Danio rerio zgc:112255 Uncharacterized protein C1orf50 homolog

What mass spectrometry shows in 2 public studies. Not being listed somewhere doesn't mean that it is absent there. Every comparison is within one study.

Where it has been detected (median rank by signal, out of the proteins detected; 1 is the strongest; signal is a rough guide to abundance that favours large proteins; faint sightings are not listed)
  liver  no. 2400 of 5200 (1 study)
  PAC2 cells  no. 3600 of 6400 (1 study)

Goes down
  day 28 (late stationary phase) vs day 4 (early exponential phase) [zebrafish PAC2 embryonic cell line cultured cells]: 2.6× (n=3)
  day 18 (early stationary phase) vs day 7 (mid-exponential phase) [zebrafish PAC2 embryonic cell line cultured cells]: quantified only in day 7 (n=3)